**Uncharacterized peptidase C18A7.01 (SPBC18A7.01) in Schizosaccharomyces pombe**

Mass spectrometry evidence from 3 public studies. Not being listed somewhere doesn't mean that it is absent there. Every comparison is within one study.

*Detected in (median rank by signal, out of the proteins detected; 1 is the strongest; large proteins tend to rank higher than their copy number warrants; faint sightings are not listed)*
- cultured cells: no. 1300 of 3000 (2 studies, 1100 to 1500)

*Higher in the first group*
- Schizosaccharomyces pombe whole-cell lysates; phosphate-free medium for 4 h vs before starvation: 1.6x
- Schizosaccharomyces pombe whole-cell lysates; phosphate-free medium for 8 h vs before starvation: 2.8x
- Schizosaccharomyces pombe whole-cell lysates; phosphate-free medium for 12 h vs before starvation: 3.8x
- Schizosaccharomyces pombe whole-cell lysates; phosphate-free medium for 24 h vs before starvation: 6.6x